## Pseudomonas putida coaE – Dephospho-CoA kinase [Q88Q65]

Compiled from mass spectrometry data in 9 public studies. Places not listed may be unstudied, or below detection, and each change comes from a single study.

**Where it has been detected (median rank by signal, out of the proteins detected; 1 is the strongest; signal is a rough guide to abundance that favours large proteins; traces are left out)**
- cultured cells; #1300 of 2000 (9 studies, middle half 1200 to 1400)

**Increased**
- gacA deletion vs parent strain [engineered Pseudomonas putida KT2440 strain 2162 cells]: 1.7-fold (n=4)

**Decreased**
- acetate vs glucose as carbon source [Pseudomonas putida KT2440 wild-type strain cultures]: quantified only in WT glucose (n=3)